**CAV1 (Caveolin) in Chlorocebus sabaeus [A0A0D9REU9]**

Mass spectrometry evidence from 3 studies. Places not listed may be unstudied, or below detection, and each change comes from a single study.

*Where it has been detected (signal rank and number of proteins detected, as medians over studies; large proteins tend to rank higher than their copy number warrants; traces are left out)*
- Vero E6 cells	no. 650 of 5100 (2 studies, 510 to 800)
- Vero E6 cells (Chlorocebus sabaeus with Severe acute respiratory syndrome coronavirus 2)	no. 810 of 5200 (2 studies, 560 to 1100)
- COS-7 cells	no. 1400 of 7900 (1 study)